**Sulfotransferase 1B1 (SULT1B1), Gallus gallus**

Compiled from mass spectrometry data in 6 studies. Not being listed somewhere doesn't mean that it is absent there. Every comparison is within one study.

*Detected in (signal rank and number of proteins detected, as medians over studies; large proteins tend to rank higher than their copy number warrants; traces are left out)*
- liver [no. 850 of 5300 (1 study)]
- upper beak epithelium [no. 770 of 1500 (1 study)]
- egg tooth [no. 830 of 1400 (1 study)]
- DF-1 cells (Gallus gallus with Infectious bursal disease virus) [no. 1700 of 2900 (1 study)]
- DF-1 cells [no. 2000 of 2800 (1 study)]
- midbrain [no. 3700 of 5800 (1 study)]
- bursa of Fabricius (Gallus gallus with Reticuloendotheliosis virus) [no. 3800 of 5600 (1 study)]

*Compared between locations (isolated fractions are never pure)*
- migrasomes (collagen) vs cell body — Gallus gallus embryo cells — 1.8-fold lower (n=3)
- migrasomes (trypsin) vs cell body — Gallus gallus embryo cells — 2.1-fold lower (n=2)